**Bacteroides thetaiotaomicron BT_3774, Alpha-mannosidase**

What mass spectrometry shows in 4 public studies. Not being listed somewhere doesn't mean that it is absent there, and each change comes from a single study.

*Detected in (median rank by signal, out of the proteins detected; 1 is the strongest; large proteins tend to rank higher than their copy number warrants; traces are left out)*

cultured cells: #360 of 2000 (3 studies, 310 to 1100)
cultured cells (Bacteroides thetaiotaomicron with Agathobacter rectalis): #810 of 2000 (1 study)

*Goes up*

co-culture with Agathobacter rectalis vs mono-culture [Bacteroides thetaiotaomicron grown anaerobically in mGAM medium]: 1.7× (n=4)
rokA (glucokinase) deletion vs wild type [whole cells of Bacteroides thetaiotaomicron VPI-5482]: 2.3× (n=5)
rokA deletion in ppGpp0 background vs ppGpp0 alone [whole cells of Bacteroides thetaiotaomicron VPI-5482]: 3× (n=6)

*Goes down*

egg-white protein vs yeast protein as sole carbon source [Bacteroides thetaiotaomicron VPI-5482 cultures in minimal medium]: 11× (n=4)
BT1221 (G6PDH) deletion vs wild type [whole cells of Bacteroides thetaiotaomicron VPI-5482]: 2.4× (n=6)